Dmel\CG34316 (IP17226p) in Drosophila melanogaster [A1A6X9]

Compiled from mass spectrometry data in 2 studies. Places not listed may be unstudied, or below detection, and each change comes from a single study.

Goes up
- whole third instar Drosophila melanogaster larvae | heterozygous atg2 mutation vs mtDNA mutator alone | 1.9x (n=4)
- whole third instar Drosophila melanogaster larvae | heterozygous dilp1 mutation vs mtDNA mutator alone | 2x (n=4)

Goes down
- dissected guts of adult male Drosophila melanogaster | P. entomophila infection (6 h) vs uninfected | 5.2x (n=5)
- whole third instar Drosophila melanogaster larvae | POLγ exonuclease-deficient mtDNA mutator vs tamas wild-type control | 2.2x (n=4)